# Thioredoxin domain containing 17 (TXNDC17), Chlorocebus sabaeus

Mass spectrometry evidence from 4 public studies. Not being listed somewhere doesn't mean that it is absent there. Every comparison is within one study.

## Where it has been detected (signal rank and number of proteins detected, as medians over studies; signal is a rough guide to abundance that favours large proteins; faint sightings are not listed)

- COS-7 cells; #350 of 7900 (1 study)
- Vero E6 cells (Chlorocebus sabaeus with Severe acute respiratory syndrome coronavirus 2); #1300 of 4400 (3 studies, 840 to 1800)
- Vero E6 cells; #1900 of 6100 (1 study)